== Cadherin 11 (CDH11), Sus scrofa ==

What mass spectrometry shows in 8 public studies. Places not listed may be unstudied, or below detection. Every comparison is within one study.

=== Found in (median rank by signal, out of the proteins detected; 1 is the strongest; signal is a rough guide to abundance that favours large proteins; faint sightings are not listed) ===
granulosa cells [#480 of 3100 (1 study)]
blood plasma [#520 of 1000 (1 study)]
cerebrospinal fluid [#450 of 740 (1 study)]
lung [#2100 of 6100 (1 study)]
lung [#2100 of 4600 (1 study)]
endometrium [#2300 of 5100 (1 study)]
caudate nucleus [#2600 of 5100 (1 study)]
right atrium [#2900 of 5200 (1 study)]
anterior pituitary cells [#3300 of 6400 (1 study)]
left atrium [#3300 of 5200 (1 study)]
right ventricle [#3400 of 5000 (1 study)]